Glycine max Histone H2A (LOC100527768)

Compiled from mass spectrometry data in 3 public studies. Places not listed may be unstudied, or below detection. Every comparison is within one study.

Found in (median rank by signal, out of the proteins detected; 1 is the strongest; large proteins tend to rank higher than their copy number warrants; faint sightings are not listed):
• seed	#390 of 3500 (1 study)
• alternative protein food	#1900 of 4300 (1 study)

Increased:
• flooding (2 days) vs non-flooded, in wild type, in roots including hypocotyl of 4-day-old soybean seedlings, cultivar Enrei: 3.1× (n=3)
• flooding (2 days) vs non-flooded, in mutant line, in roots including hypocotyl of 4-day-old soybean seedlings, flooding-tolerant mutant line: 5× (n=3)